## COP9 signalosome subunit 7A (COPS7A) in Sus scrofa

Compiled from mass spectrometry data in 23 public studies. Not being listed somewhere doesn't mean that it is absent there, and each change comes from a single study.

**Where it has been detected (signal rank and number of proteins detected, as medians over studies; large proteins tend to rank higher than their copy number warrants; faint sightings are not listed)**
left ventricle [#1100 of 5000 (1 study)]
granulosa cells [#1100 of 4300 (1 study)]
left atrium [#1300 of 5200 (1 study)]
heart left ventricle [#1100 of 3500 (1 study)]
skeletal muscle [#980 of 3000 (1 study)]
pituitary gland [#1500 of 6400 (1 study)]
right ventricle [#1300 of 5000 (1 study)]
right atrium [#1300 of 5200 (1 study)]
pancreatic ductal organoids [#1900 of 8300 (1 study)]
fermented sausage (Sus scrofa with Lactococcus lactis) [#920 of 1900 (1 study)]
vocal fold [#930 of 1600 (1 study)]
IPEC-J2 cells [#1200 of 2000 (1 study)]
pancreas [#2200 of 6500 (2 studies, 2100 to 2400)]
liver [#2100 of 5600 (1 study)]
endometrium [#2100 of 5100 (1 study)]
cerebral cortex [#2100 of 4600 (1 study)]
caudate nucleus [#2200 of 5100 (1 study)]
kidney [#1800 of 3300 (1 study)]
lung [#2700 of 6100 (1 study)]
heart [#1600 of 2400 (1 study)]
longissimus dorsi muscle [#2500 of 5100 (1 study)]
peripheral blood mononuclear cells [#1900 of 2800 (1 study)]
cecum [#2200 of 3500 (1 study)]
lung [#2600 of 4600 (1 study)]
lung lower lobe [#2200 of 3200 (1 study)]
anterior pituitary cells [#3300 of 6400 (1 study)]

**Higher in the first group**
longissimus dorsi muscle of large-body Lijiang pigs; 6 months vs 0 months old, large-body Lijiang pigs: 2.3-fold (n=3)
longissimus dorsi muscle of small-body Lijiang pigs; 6 months vs 0 months old, small-body Lijiang pigs: 1.8-fold (n=3)